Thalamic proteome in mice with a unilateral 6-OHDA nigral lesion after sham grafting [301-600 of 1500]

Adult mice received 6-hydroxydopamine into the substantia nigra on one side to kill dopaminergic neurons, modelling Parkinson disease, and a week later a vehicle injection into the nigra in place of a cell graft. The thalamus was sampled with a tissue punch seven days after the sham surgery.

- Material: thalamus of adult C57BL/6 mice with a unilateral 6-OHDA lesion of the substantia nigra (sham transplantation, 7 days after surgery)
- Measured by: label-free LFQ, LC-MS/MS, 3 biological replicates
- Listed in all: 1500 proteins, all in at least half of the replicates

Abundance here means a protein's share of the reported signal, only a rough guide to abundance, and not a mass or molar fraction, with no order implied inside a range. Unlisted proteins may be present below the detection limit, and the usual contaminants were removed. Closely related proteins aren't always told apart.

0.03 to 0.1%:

| Gene | Accession | Name |
| --- | --- | --- |
| Actr2 | P61161 | Actin-related protein 2 |
| Actr3 | Q99JY9 | Actin-related protein 3 |
| Add1 | Q9QYC0 | Alpha-adducin |
| Ahcy | P50247 | Adenosylhomocysteinase |
| Ak1 | Q9R0Y5 | Adenylate kinase isoenzyme 1 |
| Akr1a1 | Q9JII6 | Aldo-keto reductase family 1 member A1 |
| Aldh1l1 | Q8R0Y6 | Cytosolic 10-formyltetrahydrofolate dehydrogenase |
| Anxa6 | P14824 | Annexin A6 |
| Ap1b1 | O35643 | AP-1 complex subunit beta-1 |
| Apoe | P08226 | Apolipoprotein E |
| Arpc1a | Q9R0Q6 | Actin-related protein 2/3 complex subunit 1A |
| Asrgl1 | Q8C0M9 | Isoaspartyl peptidase/L-asparaginase |
| Atp5me | Q06185 | ATP synthase F(0) complex subunit e, mitochondrial |
| Atp5mg | Q9CPQ8 | ATP synthase F(0) complex subunit g, mitochondrial |
| Atp5pf | P97450 | ATP synthase peripheral stalk subunit F6, mitochondrial |
| Atp6v1d | P57746 | V-type proton ATPase subunit D |
| Cadm3 | Q99N28 | Cell adhesion molecule 3 |
| Calr | P14211 | Calreticulin |
| Camkv | Q3UHL1 | CaM kinase-like vesicle-associated protein |
| Cbr1 | P48758 | Carbonyl reductase [NADPH] 1 |
| Cct2 | P80314 | T-complex protein 1 subunit beta |
| Cct5 | P80316 | T-complex protein 1 subunit epsilon |
| Cct6a | P80317 | T-complex protein 1 subunit zeta |
| Cct8 | P42932 | T-complex protein 1 subunit theta |
| Cdc42 | P60766 | Cell division control protein 42 homolog |
| Coro1a | O89053 | Coronin-1A |
| Cox6c | Q9CPQ1 | Cytochrome c oxidase subunit 6C |
| Cplx2 | P84086 | Complexin-2 |
| Ctbp1 | O88712 | C-terminal-binding protein 1 |
| Ctnna2 | Q61301 | Catenin alpha-2 |
| Cyb5b | Q9CQX2 | Cytochrome b5 type B |
| Cyfip2 | Q5SQX6 | Cytoplasmic FMR1-interacting protein 2 |
| Cyrib | Q921M7 | CYFIP-related Rac1 interactor B |
| Dctn2 | Q99KJ8 | Dynactin subunit 2 |
| Dlg4 | Q62108 | Disks large homolog 4 |
| Dmxl2 | Q8BPN8 | DmX-like protein 2 |
| Dnajc5 | P60904 | DnaJ homolog subfamily C member 5 |
| Dnm3 | Q8BZ98 | Dynamin-3 |
| Dpysl3 | Q62188 | Dihydropyrimidinase-related protein 3 |
| Dstn | Q9R0P5 | Destrin |
| Eef1g | Q9D8N0 | Elongation factor 1-gamma |
| Eif4a1 | P60843 | Eukaryotic initiation factor 4A-I |
| Etfa | Q99LC5 | Electron transfer flavoprotein subunit alpha, mitochondrial |
| Fabp5 | Q05816 | Fatty acid-binding protein 5 |
| Gap43 | P06837 | Neuromodulin |
| Gatd3 | Q9D172 | Glutamine amidotransferase-like class 1 domain-containing protein 3, mitochondrial |
| Gda | Q9R111 | Guanine deaminase |
| Gja1 | P23242 | Gap junction alpha-1 protein |
| Gnaq | P21279 | Guanine nucleotide-binding protein G(q) subunit alpha |
| Gng2 | P63213 | Guanine nucleotide-binding protein G(I)/G(S)/G(O) subunit gamma-2 |
| Gpm6b | P35803 | Neuronal membrane glycoprotein M6-b |
| Hadha | Q8BMS1 | Trifunctional enzyme subunit alpha, mitochondrial |
| Hnrnpa3 | Q8BG05 | Heterogeneous nuclear ribonucleoprotein A3 |
| Hnrnpu | Q8VEK3 | Heterogeneous nuclear ribonucleoprotein U |
| Hpca | P84075 | Neuron-specific calcium-binding protein hippocalcin |
| Hprt1 | P00493 | Hypoxanthine-guanine phosphoribosyltransferase |
| Igsf8 | Q8R366 | Immunoglobulin superfamily member 8 |
| Kcnab2 | P62482 | Voltage-gated potassium channel subunit beta-2 |
| Letm1 | Q9Z2I0 | Mitochondrial proton/calcium exchanger protein |
| Map2k1 | P31938 | Dual specificity mitogen-activated protein kinase kinase 1 |
| Mapk1 | P63085 | Mitogen-activated protein kinase 1 |
| Myl12b/Myl9 | Q3THE2 | Myosin regulatory light chain 12B |
| Napa | Q9DB05 | Alpha-soluble NSF attachment protein |
| Napg | Q9CWZ7 | Gamma-soluble NSF attachment protein |
| Ncald | Q91X97 | Neurocalcin-delta |
| Ndufb10 | Q9DCS9 | NADH dehydrogenase [ubiquinone] 1 beta subcomplex subunit 10 |
| Ndufs2 | Q91WD5 | NADH dehydrogenase [ubiquinone] iron-sulfur protein 2, mitochondrial |
| Ndufs6 | P52503 | NADH dehydrogenase [ubiquinone] iron-sulfur protein 6, mitochondrial |
| Ndufv2 | Q9D6J6 | NADH dehydrogenase [ubiquinone] flavoprotein 2, mitochondrial |
| Opa1 | P58281 | Dynamin-like GTPase OPA1, mitochondrial |
| Oxct1 | Q9D0K2 | Succinyl-CoA:3-ketoacid coenzyme A transferase 1, mitochondrial |
| Pafah1b1 | P63005 | Platelet-activating factor acetylhydrolase IB subunit beta |
| Park7 | Q99LX0 | Parkinson disease protein 7 homolog |
| Pcsk1n | Q9QXV0 | ProSAAS |
| Pdxk | Q8K183 | Pyridoxal kinase |
| Pfkl | P12382 | ATP-dependent 6-phosphofructokinase, liver type |
| Pfn2 | Q9JJV2 | Profilin-2 |
| Pitpna | P53810 | Phosphatidylinositol transfer protein alpha isoform |
| Plcb1 | Q9Z1B3 | 1-phosphatidylinositol 4,5-bisphosphate phosphodiesterase beta-1 |
| Plec | Q9QXS1 | Plectin |
| Ppp1cb | P62141 | Serine/threonine-protein phosphatase PP1-beta catalytic subunit |
| Ppp3r1 | Q63810 | Calcineurin subunit B type 1 |
| Prdx3 | P20108 | Thioredoxin-dependent peroxide reductase, mitochondrial |
| Prkacb | P68181 | cAMP-dependent protein kinase catalytic subunit beta |
| Prrt2 | E9PUL5 | Proline-rich transmembrane protein 2 |
| Ptges3 | Q9R0Q7 | Prostaglandin E synthase 3 |
| Ptprz1 | B9EKR1 | Receptor-type tyrosine-protein phosphatase zeta |
| Pygm | Q9WUB3 | Glycogen phosphorylase, muscle form |
| Rab11b/Rab11a | P46638 | Ras-related protein Rab-11B |
| Rab3c | P62823 | Ras-related protein Rab-3C |
| Rab4a | P56371 | Ras-related protein Rab-4A |
| Rab5a | Q9CQD1 | Ras-related protein Rab-5A |
| Ran | P62827 | GTP-binding nuclear protein Ran |
| Rap1b | Q99JI6 | Ras-related protein Rap-1b |
| Rhog | P84096 | Rho-related GTP-binding protein RhoG |
| Rph3a | P47708 | Rabphilin-3A |
| Rplp2 | P99027 | Large ribosomal subunit protein P2 |
| Rps27a/Uba52/Ubb/… | P62983 | Ubiquitin-ribosomal protein eS31 fusion protein |
| Scrn1 | Q9CZC8 | Secernin-1 |
| Sdhb | Q9CQA3 | Succinate dehydrogenase [ubiquinone] iron-sulfur subunit, mitochondrial |
| Septin11 | Q8C1B7 | Septin-11 |
| Skp1 | Q9WTX5 | S-phase kinase-associated protein 1 |
| Slc17a7 | Q3TXX4 | Vesicular glutamate transporter 1 |
| Slc2a3 | P32037 | Solute carrier family 2, facilitated glucose transporter member 3 |
| Slc4a4 | O88343 | Electrogenic sodium bicarbonate cotransporter 1 |
| Slc6a1 | P31648 | Sodium- and chloride-dependent GABA transporter 1 |
| Stmn1 | P54227 | Stathmin |
| Suclg1 | Q9WUM5 | Succinate--CoA ligase [ADP/GDP-forming] subunit alpha, mitochondrial |
| Syngr1 | O55100 | Synaptogyrin-1 |
| Tpm3 | P21107 | Tropomyosin alpha-3 chain |
| Ube2n | P61089 | Ubiquitin-conjugating enzyme E2 N |
| Uqcr10 | Q8R1I1 | Cytochrome b-c1 complex subunit 9 |
| Uqcrb | Q9D855 | Cytochrome b-c1 complex subunit 7 |
| Uqcrh | P99028 | Cytochrome b-c1 complex subunit 6, mitochondrial |
| Vps35 | Q9EQH3 | Vacuolar protein sorting-associated protein 35 |

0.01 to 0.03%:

| Symbol | Accession | Name |
| --- | --- | --- |
| Aars1 | Q8BGQ7 | Alanine--tRNA ligase, cytoplasmic |
| Acaa2 | Q8BWT1 | 3-ketoacyl-CoA thiolase, mitochondrial |
| Acadl | P51174 | Long-chain specific acyl-CoA dehydrogenase, mitochondrial |
| Acly | Q91V92 | ATP-citrate synthase |
| Acsbg1 | Q99PU5 | Long-chain-fatty-acid--CoA ligase ACSBG1 |
| Actr1b | Q8R5C5 | Beta-centractin |
| Add2 | Q9QYB8 | Beta-adducin |
| Adh5 | P28474 | Alcohol dehydrogenase class-3 |
| Aldh1a1 | P24549 | Aldehyde dehydrogenase 1A1 |
| Aldh6a1 | Q9EQ20 | Methylmalonate-semialdehyde/malonate-semialdehyde dehydrogenase [acylating], mitochondrial |
| Aldh7a1 | Q9DBF1 | Alpha-aminoadipic semialdehyde dehydrogenase |
| Ap2s1 | P62743 | AP-2 complex subunit sigma |
| Apoo | Q9DCZ4 | MICOS complex subunit Mic26 |
| Aqp4 | P55088 | Aquaporin-4 |
| Arpc2 | Q9CVB6 | Actin-related protein 2/3 complex subunit 2 |
| Arpc3 | Q9JM76 | Actin-related protein 2/3 complex subunit 3 |
| Arpc4 | P59999 | Actin-related protein 2/3 complex subunit 4 |
| Atp1b3 | P97370 | Sodium/potassium-transporting ATPase subunit beta-3 |
| Atp5mk | Q78IK2 | ATP synthase F(0) complex subunit k, mitochondrial |
| Bcas1 | Q80YN3 | Breast carcinoma-amplified sequence 1 homolog |
| Bcat1 | P24288 | Branched-chain-amino-acid aminotransferase, cytosolic |
| Bdh1 | Q80XN0 | D-beta-hydroxybutyrate dehydrogenase, mitochondrial |
| Bpnt1 | Q9Z0S1 | 3'(2'),5'-bisphosphate nucleotidase 1 |
| Cadm2 | Q8BLQ9 | Cell adhesion molecule 2 |
| Cadm4 | Q8R464 | Cell adhesion molecule 4 |
| Calb1 | P12658 | Calbindin |
| Camk2d | Q6PHZ2 | Calcium/calmodulin-dependent protein kinase type II subunit delta |
| Cap2 | Q9CYT6 | Adenylyl cyclase-associated protein 2 |
| Capzb | P47757 | F-actin-capping protein subunit beta |
| Cbr3 | Q8K354 | Carbonyl reductase [NADPH] 3 |
| Ccdc136 | Q3TVA9 | Coiled-coil domain-containing protein 136 |
| Cct3 | P80318 | T-complex protein 1 subunit gamma |
| Cct4 | P80315 | T-complex protein 1 subunit delta |
| Cct7 | P80313 | T-complex protein 1 subunit eta |
| Cd47 | Q61735 | Leukocyte surface antigen CD47 |
| Cd9 | P40240 | CD9 antigen |
| Cfl2 | P45591 | Cofilin-2 |
| Chchd3 | Q9CRB9 | MICOS complex subunit Mic19 |
| Cltb | Q6IRU5 | Clathrin light chain B |
| Cndp2 | Q9D1A2 | Cytosolic non-specific dipeptidase |
| Cnrip1 | Q5M8N0 | CB1 cannabinoid receptor-interacting protein 1 |
| Cntnap1 | O54991 | Contactin-associated protein 1 |
| Cotl1 | Q9CQI6 | Coactosin-like protein |
| Cox5b | P19536 | Cytochrome c oxidase subunit 5B, mitochondrial |
| Cplx1 | P63040 | Complexin-1 |
| Crip2 | Q9DCT8 | Cysteine-rich protein 2 |
| Cse1l | Q9ERK4 | Exportin-2 |
| Ctnnb1 | Q02248 | Catenin beta-1 |
| Ctsd | P18242 | Cathepsin D |
| Dbn1 | Q9QXS6 | Drebrin |
| Dctn1 | O08788 | Dynactin subunit 1 |
| Ddx39b | Q9Z1N5 | Spliceosome RNA helicase Ddx39b |
| Diras2 | Q5PR73 | GTP-binding protein Di-Ras2 |
| Dnajc6 | Q80TZ3 | Auxilin |
| Dnm2 | P39054 | Dynamin-2 |
| Dpp6 | Q9Z218 | A-type potassium channel modulatory protein DPP6 |
| Dpysl4 | O35098 | Dihydropyrimidinase-related protein 4 |
| Dync1li1 | Q8R1Q8 | Cytoplasmic dynein 1 light intermediate chain 1 |
| Dynll1 | P63168 | Dynein light chain 1, cytoplasmic |
| Echs1 | Q8BH95 | Enoyl-CoA hydratase, mitochondrial |
| Eef1b | O70251 | Elongation factor 1-beta |
| Ehd3 | Q9QXY6 | EH domain-containing protein 3 |
| Eif4h | Q9WUK2 | Eukaryotic translation initiation factor 4H |
| Elob | P62869 | Elongin-B |
| Epb41l1 | Q9Z2H5 | Band 4.1-like protein 1 |
| Epb41l2 | O70318 | Band 4.1-like protein 2 |
| Esd | Q9R0P3 | S-formylglutathione hydrolase |
| Etfb | Q9DCW4 | Electron transfer flavoprotein subunit beta |
| Fabp3 | P11404 | Fatty acid-binding protein, heart |
| Fbxo2 | Q80UW2 | F-box only protein 2 |
| Gad1 | P48318 | Glutamate decarboxylase 1 |
| Gad2 | P48320 | Glutamate decarboxylase 2 |
| Glod4 | Q9CPV4 | Glyoxalase domain-containing protein 4 |
| Gltp | Q9JL62 | Glycolipid transfer protein |
| Gnai1 | B2RSH2 | Guanine nucleotide-binding protein G(i) subunit alpha-1 |
| Gnaz | O70443 | Guanine nucleotide-binding protein G(z) subunit alpha |
| Gnb5 | P62881 | Guanine nucleotide-binding protein subunit beta-5 |
| H1-4 | P43274 | Histone H1.4 |
| H3-3a/H3-5/H3c2/… | P84244 | Histone H3.3 |
| Hars1 | Q61035 | Histidine--tRNA ligase, cytoplasmic |
| Hnrnpd | Q60668 | Heterogeneous nuclear ribonucleoprotein D0 |
| Hnrnph1 | O35737 | Heterogeneous nuclear ribonucleoprotein H |
| Hnrnpl | Q8R081 | Heterogeneous nuclear ribonucleoprotein L |
| Hpcal4 | Q8BGZ1 | Hippocalcin-like protein 4 |
| Hras | Q61411 | GTPase HRas |
| Hsp90b1 | P08113 | Endoplasmin |
| Idh2 | P54071 | Isocitrate dehydrogenase [NADP], mitochondrial |
| Impa1 | O55023 | Inositol monophosphatase 1 |
| Itpr1 | P11881 | Inositol 1,4,5-trisphosphate-gated calcium channel ITPR1 |
| Kpnb1 | P70168 | Importin subunit beta-1 |
| Lancl2 | Q9JJK2 | LanC-like protein 2 |
| Lap3 | Q9CPY7 | Cytosol aminopeptidase |
| Lasp1 | Q61792 | LIM and SH3 domain protein 1 |
| Lgi1 | Q9JIA1 | Leucine-rich glioma-inactivated protein 1 |
| Lsamp | Q8BLK3 | Limbic system-associated membrane protein |
| Maob | Q8BW75 | Amine oxidase [flavin-containing] B |
| Map1lc3a | Q91VR7 | Microtubule-associated protein 1 light chain 3 alpha |
| Mapre3 | Q6PER3 | Microtubule-associated protein RP/EB family member 3 |
| Marcks | P26645 | Myristoylated alanine-rich C-kinase substrate |
| Matr3 | Q8K310 | Matrin-3 |
| Mgst3 | Q9CPU4 | Glutathione S-transferase 3, mitochondrial |
| Mtco1 | P00397 | Cytochrome c oxidase subunit 1 |
| Mtfr1l | Q9CWE0 | Mitochondrial fission regulator 1-like |
| Naca | P70670 | Nascent polypeptide-associated complex subunit alpha, muscle-specific form |
| Nap1l1 | P28656 | Nucleosome assembly protein 1-like 1 |
| Nars1 | Q8BP47 | Asparagine--tRNA ligase, cytoplasmic |
| Nckap1 | P28660 | Nck-associated protein 1 |
| Ndrg1 | Q62433 | Protein NDRG1 |
| Ndufa11 | Q9D8B4 | NADH dehydrogenase [ubiquinone] 1 alpha subcomplex subunit 11 |
| Ndufa12 | Q7TMF3 | NADH dehydrogenase [ubiquinone] 1 alpha subcomplex subunit 12 |
| Ndufa13 | Q9ERS2 | NADH dehydrogenase [ubiquinone] 1 alpha subcomplex subunit 13 |
| Ndufa5 | Q9CPP6 | NADH dehydrogenase [ubiquinone] 1 alpha subcomplex subunit 5 |
| Ndufa8 | Q9DCJ5 | NADH dehydrogenase [ubiquinone] 1 alpha subcomplex subunit 8 |
| Ndufb7 | Q9CR61 | NADH dehydrogenase [ubiquinone] 1 beta subcomplex subunit 7 |
| Ndufb9 | Q9CQJ8 | NADH dehydrogenase [ubiquinone] 1 beta subcomplex subunit 9 |
| Ndufs4 | Q9CXZ1 | NADH dehydrogenase [ubiquinone] iron-sulfur protein 4, mitochondrial |
| Ndufs5 | Q99LY9 | NADH dehydrogenase [ubiquinone] iron-sulfur protein 5 |
| Ndufs7 | Q9DC70 | NADH dehydrogenase [ubiquinone] iron-sulfur protein 7, mitochondrial |
| Ndufs8 | Q8K3J1 | NADH dehydrogenase [ubiquinone] iron-sulfur protein 8, mitochondrial |
| Nipsnap1 | O55125 | Protein NipSnap homolog 1 |
| Nme2 | Q01768 | Nucleoside diphosphate kinase B |
| Npm1 | Q61937 | Nucleophosmin |
| Nrcam | Q810U4 | Neuronal cell adhesion molecule |
| Nrgn | P60761 | Neurogranin |
| Nsfl1c | Q9CZ44 | NSFL1 cofactor p47 |
| Ntm | Q99PJ0 | Neurotrimin |
| Oxr1 | Q4KMM3 | Oxidation resistance protein 1 |
| P4hb | P09103 | Protein disulfide-isomerase |
| Pafah1b2 | Q61206 | Platelet-activating factor acetylhydrolase IB subunit alpha2 |
| Pak1 | O88643 | Serine/threonine-protein kinase PAK 1 |
| Palm | Q9Z0P4 | Paralemmin-1 |
| Pcbp1 | P60335 | Poly(rC)-binding protein 1 |
| Pcmt1 | P23506 | Protein-L-isoaspartate(D-aspartate) O-methyltransferase |
| Pea15 | Q62048 | Astrocytic phosphoprotein PEA-15 |
| Pgm2l1 | Q8CAA7 | Glucose 1,6-bisphosphate synthase |
| Pgrmc1 | O55022 | Membrane-associated progesterone receptor component 1 |
| Phb1 | P67778 | Prohibitin 1 |
| Phb2 | O35129 | Prohibitin-2 |
| Phf24 | Q80TL4 | PHD finger protein 24 |
| Phgdh | Q61753 | D-3-phosphoglycerate dehydrogenase |
| Phyhipl | Q8BGT8 | Phytanoyl-CoA hydroxylase-interacting protein-like |
| Pllp | Q9DCU2 | Plasmolipin |
| Pls3 | Q99K51 | Plastin-3 |
| Ppa1 | Q9D819 | Inorganic pyrophosphatase |
| Ppp1r7 | Q3UM45 | Protein phosphatase 1 regulatory subunit 7 |
| Prkar2a | P12367 | cAMP-dependent protein kinase type II-alpha regulatory subunit |
| Prkcb | P68404 | Protein kinase C beta type |
| Psat1 | Q99K85 | Phosphoserine aminotransferase |
| Pvalb | P32848 | Parvalbumin alpha |
| Rab10 | P61027 | Ras-related protein Rab-10 |
| Rab1a | P62821 | Ras-related protein Rab-1A |
| Rack1 | P68040 | Small ribosomal subunit protein RACK1 |
| Rala | P63321 | Ras-related protein Ral-A |
| Rhob | P62746 | Rho-related GTP-binding protein RhoB |
| Rpl12 | P35979 | Large ribosomal subunit protein uL11 |
| Rplp0 | P14869 | Large ribosomal subunit protein uL10 |
| Rplp1 | P47955 | Large ribosomal subunit protein P1 |
| Rps8 | P62242 | Small ribosomal subunit protein eS8 |
| Rpsa | P14206 | Small ribosomal subunit protein uS2 |
| Rufy3 | Q9D394 | Protein RUFY3 |
| S100b | P50114 | Protein S100-B |
| Samm50 | Q8BGH2 | Sorting and assembly machinery component 50 homolog |
| Sars1 | P26638 | Serine--tRNA ligase, cytoplasmic |
| Scamp5 | Q9JKD3 | Secretory carrier-associated membrane protein 5 |
| Sfxn1 | Q99JR1 | Sideroflexin-1 |
| Sgip1 | Q8VD37 | SH3-containing GRB2-like protein 3-interacting protein 1 |
| Sh3glb2 | Q8R3V5 | Endophilin-B2 |
| Sirpa | P97797 | Tyrosine-protein phosphatase non-receptor type substrate 1 |
| Slc17a6 | Q8BLE7 | Vesicular glutamate transporter 2 |
| Slc44a1 | Q6X893 | Choline transporter-like protein 1 |
| Slc8a2 | Q8K596 | Sodium/calcium exchanger 2 |
| Srcin1 | Q9QWI6 | SRC kinase signaling inhibitor 1 |
| St13 | Q99L47 | Hsc70-interacting protein |
| Syngap1 | F6SEU4 | Ras/Rap GTPase-activating protein SynGAP |
| Syngr3 | Q8R191 | Synaptogyrin-3 |
| Syt2 | P46097 | Synaptotagmin-2 |
| Taldo1 | Q93092 | Transaldolase |
| Tcp1 | P11983 | T-complex protein 1 subunit alpha |
| Tf | Q921I1 | Serotransferrin |
| Tln2 | Q71LX4 | Talin-2 |
| Tmod2 | Q9JKK7 | Tropomodulin-2 |
| Tppp3 | Q9CRB6 | Tubulin polymerization-promoting protein family member 3 |
| Vat1l | Q80TB8 | Synaptic vesicle membrane protein VAT-1 homolog-like |
| Vcan | Q62059 | Versican core protein |
| Wdr7 | Q920I9 | WD repeat-containing protein 7 |